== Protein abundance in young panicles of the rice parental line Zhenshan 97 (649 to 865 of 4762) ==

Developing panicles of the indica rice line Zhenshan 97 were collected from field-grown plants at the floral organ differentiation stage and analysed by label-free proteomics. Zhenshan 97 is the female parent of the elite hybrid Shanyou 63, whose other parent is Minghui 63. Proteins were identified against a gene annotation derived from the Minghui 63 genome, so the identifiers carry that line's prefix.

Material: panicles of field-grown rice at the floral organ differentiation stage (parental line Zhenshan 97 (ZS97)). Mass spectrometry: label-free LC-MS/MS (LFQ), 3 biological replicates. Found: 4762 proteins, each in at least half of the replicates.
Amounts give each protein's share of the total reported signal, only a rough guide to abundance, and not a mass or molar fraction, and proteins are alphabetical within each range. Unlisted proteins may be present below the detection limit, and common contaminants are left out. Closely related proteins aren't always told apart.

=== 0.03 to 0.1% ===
* translocon-associated protein subunit beta (OsMH_01T0002500.3)
* ubiquitin carboxyl-terminal hydrolase 14 (OsMH_01T0070900.1)
* translation machinery-associated protein 22 (OsMH_01T0085900.1)
* KH domain-containing protein At4g18375 isoform X1 (OsMH_01T0123200.5)
* GTP-binding protein SAR1A (OsMH_01T0218800.1)
* IAA-amino acid hydrolase ILR1-like 1 (OsMH_01T0360100.1)
* 3-N-debenzoyl-2-deoxytaxol N-benzoyltransferase (OsMH_01T0412200.1)
* calcium-dependent protein kinase 3 (OsMH_01T0418700.1)
* plastidial pyruvate kinase 2 (OsMH_01T0451200.1)
* 5-nucleotidase SurE (OsMH_01T0490400.1)
* proteasome subunit alpha type-3 (OsMH_01T0574700.2)
* protein OSB3, chloroplastic/mitochondrial isoform X1 (OsMH_01T0689000.3)
* protein transport protein SEC13 homolog B (OsMH_02T0032400.1)
* DNA-directed RNA polymerase V subunit 1 (OsMH_02T0048800.1)
* DNA damage-inducible protein 1 (OsMH_02T0092100.1)
* nuclear pore complex protein NUP205 (OsMH_02T0095500.5)
* apoptosis inhibitor 5-A (OsMH_02T0196600.2)
* polyadenylate-binding protein-interacting protein 4 isoform X2 (OsMH_02T0276500.1)
* glycerophosphodiester phosphodiesterase GDPDL3 (OsMH_02T0373200.3)
* eukaryotic translation initiation factor 4B1 (OsMH_02T0380100.3)
* acetolactate synthase small subunit 2, chloroplastic isoform X1 (OsMH_02T0392100.3)
* protease Do-like 7 isoform X2 (OsMH_02T0483000.4)
* protein-tyrosine-phosphatase IBR5 (OsMH_02T0490600.1)
* serine/arginine-rich splicing factor RSZ21 isoform X1 (OsMH_02T0552400.2)
* transmembrane 9 superfamily member 11 (OsMH_02T0559800.1)
* glutathione S-transferase F12 (OsMH_03T0029900.1)
* 24-methylenesterol C-methyltransferase 2 (OsMH_03T0030700.1)
* cysteine--tRNA ligase, chloroplastic/mitochondrial (OsMH_03T0036700.3)
* DEAD-box ATP-dependent RNA helicase 38 (OsMH_03T0048900.1)
* probable glucan 1,3-alpha-glucosidase (OsMH_03T0103000.1)
* LOW QUALITY PROTEIN: serine/threonine-protein phosphatase PP1-like (OsMH_03T0150800.2)
* calcium-transporting ATPase 4, endoplasmic reticulum-type (OsMH_03T0164900.2)
* peptide methionine sulfoxide reductase B5 (OsMH_03T0234300.1)
* apoptotic chromatin condensation inducer in the nucleus (OsMH_03T0254800.1)
* erlin-2-B (OsMH_03T0291600.2)
* mitotic checkpoint protein BUB3.1 (OsMH_03T0318900.2)
* glycine-rich RNA-binding protein RZ1C isoform X1 (OsMH_03T0473000.1)
* multiple inositol polyphosphate phosphatase 1 (OsMH_03T0589300.1)
* ras-related protein RABE1c (OsMH_03T0590900.1)
* 26S proteasome non-ATPase regulatory subunit 12 homolog A isoform X2 (OsMH_03T0617900.1)
* probable ADP-ribosylation factor GTPase-activating protein AGD9 (OsMH_03T0620400.2)
* probable aquaporin PIP2-6 (OsMH_04T0137400.1)
* 60S ribosomal protein L6-3 (OsMH_04T0362100.1)
* la protein 1 (OsMH_04T0382100.1)
* phenylalanine ammonia-lyase-like (OsMH_04T0398100.1)
* protein argonaute 1B isoform X2 (OsMH_04T0440100.1)
* subtilisin-like protease SBT1.3 (OsMH_04T0444900.1)
* polyadenylate-binding protein RBP45 (OsMH_04T0495700.1)
* ABC transporter B family member 19 isoform X1 (OsMH_04T0508100.1)
* clathrin light chain 1 (OsMH_04T0541200.1)
* probable histone H2A.6 (OsMH_05T0012100.1)
* pto-interacting protein 1 (OsMH_05T0031500.2)
* pentatricopeptide repeat-containing protein At4g35850, mitochondrial (OsMH_05T0038200.1)
* protein transport protein SEC31 (OsMH_05T0058700.1)
* DNA replication licensing factor MCM3 (OsMH_05T0367300.1)
* LOW QUALITY PROTEIN: protein RNA-directed DNA methylation 3 (OsMH_05T0393400.1)
* PLASMODESMATA CALLOSE-BINDING PROTEIN 3 (OsMH_05T0399300.1)
* protein IQ-DOMAIN 31 (OsMH_05T0418700.2)
* threonine synthase, chloroplastic (OsMH_05T0429600.1)
* ATP synthase subunit beta, mitochondrial (OsMH_05T0433000.2)
* urease accessory protein G (OsMH_05T0443900.1)
* eukaryotic translation initiation factor 3 subunit D (OsMH_05T0444900.1)
* aspartic proteinase oryzasin-1 (OsMH_05T0445500.4)
* dynamin-2B (OsMH_06T0128300.2)
* flocculation protein FLO11, partial (OsMH_06T0384000.3)
* haloacid dehalogenase-like hydrolase domain-containing protein 3 (OsMH_06T0435500.3)
* NADH dehydrogenase [ubiquinone] 1 beta subcomplex subunit 9 (OsMH_06T0480000.1)
* actin cytoskeleton-regulatory complex protein pan1 (OsMH_06T0490300.1)
* cycloartenol-C-24-methyltransferase 1 (OsMH_07T0098700.1)
* 40S ribosomal protein S15a-1-like (OsMH_07T0099900.1)
* alpha-glucosidase 2 (OsMH_07T0234100.1)
* COP9 signalosome complex subunit 7 isoform X2 (OsMH_07T0302700.1)
* regulator of nonsense transcripts 1 homolog isoform X3 (OsMH_07T0308300.2)
* 60S ribosomal protein L38 (OsMH_07T0353900.3)
* probable proteasome inhibitor isoform X1 (OsMH_07T0355500.1)
* phospho-2-dehydro-3-deoxyheptonate aldolase 2, chloroplastic (OsMH_07T0422300.1)
* ubiquitin carboxyl-terminal hydrolase 24 isoform X1 (OsMH_07T0452700.2)
* aldehyde dehydrogenase 22A1 isoform X1 (OsMH_07T0475900.1)
* probable protein arginine N-methyltransferase 3 (OsMH_07T0483200.1)
* stomatin-like protein 2, mitochondrial (OsMH_08T0051700.2)
* probable gamma-aminobutyrate transaminase 3, mitochondrial (OsMH_08T0095000.4)
* heterogeneous nuclear ribonucleoprotein 1 (OsMH_08T0216600.1)
* 60S ribosomal protein L7a (OsMH_08T0224300.1)
* COP9 signalosome complex subunit 6a (OsMH_08T0394900.1)
* aminoacylase-1 (OsMH_08T0406800.1)
* probable WRKY transcription factor 32 isoform X1 (OsMH_08T0455700.1)
* enoyl-[acyl-carrier-protein] reductase (OsMH_09T0097500.1)
* protein HOTHEAD (OsMH_09T0208000.1)
* zinc-finger homeodomain protein 9 (OsMH_09T0250000.1)
* formate--tetrahydrofolate ligase (OsMH_09T0276700.2)
* glucose-6-phosphate isomerase 1, chloroplastic (OsMH_09T0296900.1)
* probable glucan endo-1,3-beta-glucosidase A6 isoform X2 (OsMH_09T0327700.1)
* uridine kinase-like protein 2, chloroplastic isoform X2 (OsMH_09T0329900.2)
* subtilisin-like protease SBT1.8 (OsMH_10T0225900.1)
* splicing factor 3B subunit 4 (OsMH_10T0277300.2)
* ALG-2 interacting protein X (OsMH_10T0312400.1)
* LOW QUALITY PROTEIN: monosaccharide-sensing protein 2 (OsMH_10T0347800.2)
* stem-specific protein TSJT1 (OsMH_11T0041000.1)
* SUMO-activating enzyme subunit 1A (OsMH_11T0279100.1)
* alpha-mannosidase isoform X1 (OsMH_11T0300900.5)
* receptor expression-enhancing protein 4 isoform X3 (OsMH_11T0356200.1)
* GRF1-interacting factor 2 isoform X1 (OsMH_11T0363200.1)
* non-specific lipid-transfer protein 3 (OsMH_12T0017100.1)
* trithorax group protein osa isoform X1 (OsMH_12T0048200.6)
* dihydrolipoyllysine-residue acetyltransferase component 5 of pyruvate dehydrogenase complex,chloroplastic (OsMH_12T0068900.2)
* probable aspartyl aminopeptidase (OsMH_12T0107400.1)
* probable histone H2AXb (OsMH_12T0274700.1)
* DEAD-box ATP-dependent RNA helicase 9 (OsMH_12T0350000.1)

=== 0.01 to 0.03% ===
* GTP-binding protein YPTM2 (OsMH_01T0073100.1)
* replication protein A 14 kDa subunit (OsMH_01T0139800.1)
* zinc finger CCCH domain-containing protein 5 (OsMH_01T0144300.1)
* pre-mRNA-splicing factor SPF27 homolog (OsMH_01T0151700.1)
* DNA gyrase subunit B, chloroplastic/mitochondrial (OsMH_01T0155200.3)
* DNA replication licensing factor MCM4 (OsMH_01T0343300.1)
* ras-related protein RIC1 (OsMH_01T0358900.2)
* 10-deacetylbaccatin III 10-O-acetyltransferase (OsMH_01T0412100.1)
* protein RAE1 (OsMH_01T0430600.1)
* persulfide dioxygenase ETHE1 homolog, mitochondrial (OsMH_01T0457800.2)
* ruvB-like protein 1 (OsMH_01T0598100.1)
* protein BOLA2 (OsMH_01T0622000.1)
* bifunctional aspartate aminotransferase and glutamate/aspartate-prephenate aminotransferase[Oryza sativa Japonica Group] (OsMH_01T0625700.1)
* S-formylglutathione hydrolase isoform X2 (OsMH_01T0684000.1)
* eukaryotic translation initiation factor 4E-1 (OsMH_01T0709100.1)
* bifunctional protein FolD 4, chloroplastic (OsMH_02T0017900.1)
* histone deacetylase complex subunit SAP18 (OsMH_02T0019200.8)
* single-stranded DNA-bindig protein WHY2, mitochondrial (OsMH_02T0053400.2)
* ubiquitin receptor RAD23b isoform X2 (OsMH_02T0075000.2)
* U2 snRNP-associated SURP motif-containing protein isoform X1 (OsMH_02T0075500.1)
* phosphoenolpyruvate carboxylase 1 (OsMH_02T0134700.3)
* salt stress root protein RS1-like (OsMH_02T0166300.1)
* prefoldin subunit 1 (OsMH_02T0260500.1)
* gamma carbonic anhydrase-like 1, mitochondrial (OsMH_02T0303200.1)
* copper transport protein ATX1 (OsMH_02T0323700.1)
* ribosomal RNA-processing protein 8 (OsMH_02T0378500.1)
* H/ACA ribonucleoprotein complex subunit 3-like protein (OsMH_02T0401600.2)
* cryptochrome-1 isoform X1 (OsMH_02T0407200.1)
* 3-isopropylmalate dehydratase small subunit 3 (OsMH_02T0432600.1)
* translation initiation factor IF-2 isoform X2 (OsMH_02T0440100.1)
* aquaporin PIP1-1 (OsMH_02T0441300.4)
* bifunctional dTDP-4-dehydrorhamnose 3,5-epimerase/dTDP-4-dehydrorhamnose reductase (OsMH_02T0452100.1)
* homoserine kinase (OsMH_02T0587200.1)
* epidermal growth factor receptor substrate 15 (OsMH_03T0026000.1)
* inositol-3-phosphate synthase (OsMH_03T0079500.2)
* transmembrane 9 superfamily member 3 (OsMH_03T0119500.1)
* ran-binding protein 1 homolog a (OsMH_03T0173000.1)
* UDP-glucose 6-dehydrogenase 1 (OsMH_03T0294700.1)
* general negative regulator of transcription subunit 3 isoform X2 (OsMH_03T0443900.4)
* 3-isopropylmalate dehydrogenase 2, chloroplastic (OsMH_03T0448400.1)
* GDSL esterase/lipase At5g03820 (OsMH_03T0474700.1)
* acyl-CoA-binding domain-containing protein 4 (OsMH_03T0603300.4)
* eukaryotic peptide chain release factor GTP-binding subunit ERF3A (OsMH_04T0172500.3)
* LOW QUALITY PROTEIN: branchpoint-bridging protein (OsMH_04T0293000.1)
* cytochrome b-c1 complex subunit Rieske, mitochondrial (OsMH_04T0302700.1)
* succinate dehydrogenase subunit 5, mitochondrial (OsMH_04T0318700.1)
* LOW QUALITY PROTEIN: ATP-dependent 6-phosphofructokinase 2 (OsMH_04T0358000.1)
* glutaredoxin-C6 (OsMH_04T0391200.2)
* replication factor C subunit 4 (OsMH_04T0441900.1)
* glycerol kinase (OsMH_04T0513300.1)
* probable UDP-arabinopyranose mutase 2 (OsMH_04T0525300.2)
* protein QUIRKY (OsMH_04T0546600.3)
* ubiquitin-conjugating enzyme E2 variant 1C isoform X1 (OsMH_04T0547500.1)
* acetylornithine aminotransferase, mitochondrial (OsMH_05T0025900.2)
* bifunctional protein FolD 2 (OsMH_05T0043000.1)
* serine/threonine-protein phosphatase 5 (OsMH_05T0098100.1)
* importin subunit beta-1 (OsMH_05T0254200.4)
* pentatricopeptide repeat-containing protein At1g10270 (OsMH_05T0268800.3)
* GDSL esterase/lipase At1g71691 (OsMH_05T0318900.1)
* gamma-glutamyl hydrolase 2 (OsMH_05T0403000.1)
* vesicle-fusing ATPase (OsMH_05T0404600.1)
* branched-chain-amino-acid aminotransferase 5, chloroplastic isoform X2 (OsMH_05T0438000.1)
* transmembrane protein 33 homolog (OsMH_05T0464700.2)
* sm-like protein LSM8 (OsMH_05T0469900.1)
* GDP-mannose 4,6 dehydratase 1 (OsMH_06T0031600.1)
* polyadenylate-binding protein 2 (OsMH_06T0103200.1)
* ribosomal protein S2 (mitochondrion) (OsMH_06T0140600.1)
* 50S ribosomal protein L1 (OsMH_06T0329600.1)
* serrate RNA effector molecule (OsMH_06T0466000.1)
* endoplasmin homolog (OsMH_06T0482300.1)
* OsMH_06T0486000.1
* dolichyl-diphosphooligosaccharide--protein glycosyltransferase 48 kDa subunit (OsMH_07T0101200.2)
* probable aquaporin PIP2-1 (OsMH_07T0254000.1)
* serine carboxypeptidase-like (OsMH_07T0291800.1)
* nucleoside diphosphate kinase 1 (OsMH_07T0303900.1)
* SH3 domain-containing protein 3 (OsMH_07T0318300.1)
* brefeldin A-inhibited guanine nucleotide-exchange protein 5 (OsMH_07T0368800.1)
* SUMO-activating enzyme subunit 2 isoform X1 (OsMH_07T0389900.1)
* pentatricopeptide repeat-containing protein At1g26460, mitochondrial (OsMH_07T0400800.1)
* transmembrane emp24 domain-containing protein p24delta9 (OsMH_07T0431500.1)
* eukaryotic translation initiation factor 6-2 (OsMH_07T0436800.1)
* 2-oxoglutarate dehydrogenase, mitochondrial (OsMH_07T0482100.1)
* alcohol dehydrogenase (OsMH_08T0007500.1)
* NADH dehydrogenase [ubiquinone] iron-sulfur protein 6, mitochondrial (OsMH_08T0054400.1)
* uncharacterized mitochondrial protein AtMg00810-like (OsMH_08T0098500.1)
* tyrosine--tRNA ligase 1, cytoplasmic (OsMH_08T0216400.1)
* bifunctional aspartokinase/homoserine dehydrogenase 1, chloroplastic isoform X2 (OsMH_08T0238400.3)
* sorbitol dehydrogenase isoform X2 (OsMH_08T0434800.1)
* proteasome subunit alpha type-7-A (OsMH_08T0438400.1)
* peptidyl-prolyl cis-trans isomerase CYP71 (OsMH_08T0445800.1)
* flowering time control protein FCA isoform X2 (OsMH_09T0025500.1)
* serine/threonine-protein kinase 16 (OsMH_09T0047300.1)
* protein NEDD1 (OsMH_09T0084200.2)
* peptidyl-prolyl cis-trans isomerase NIMA-interacting 4 (OsMH_09T0246600.1)
* LOW QUALITY PROTEIN: nuclear pore complex protein NUP58 (OsMH_09T0286100.1)
* pyruvate dehydrogenase E1 component subunit beta-2, mitochondrial (OsMH_09T0332900.2)
* aldose 1-epimerase (OsMH_10T0053700.1)
* glycine-rich RNA-binding protein 10 (OsMH_10T0151000.1)
* pentatricopeptide repeat-containing protein At1g61870, mitochondrial (OsMH_10T0302200.1)
* NADH dehydrogenase [ubiquinone] 1 beta subcomplex subunit 10-B (OsMH_10T0378200.1)
* zinc-finger homeodomain protein 4, partial (OsMH_11T0117000.1)
* ABC transporter E family member 2 (OsMH_11T0318300.2)
* probable beta-D-xylosidase 2 (OsMH_11T0412900.2)
* probable LRR receptor-like serine/threonine-protein kinase At1g67720 (OsMH_12T0002000.2)
* regulation of nuclear pre-mRNA domain-containing protein 2 (OsMH_12T0023800.2)
* protein mago nashi homolog (OsMH_12T0152600.1)
* adenine phosphoribosyltransferase 1 (OsMH_12T0329900.1)
* 2-methyl-6-phytyl-1,4-hydroquinone methyltransferase 2, chloroplastic isoform X2 (OsMH_12T0352700.1)
* ankyrin-2 (OsMH_12T0369500.1)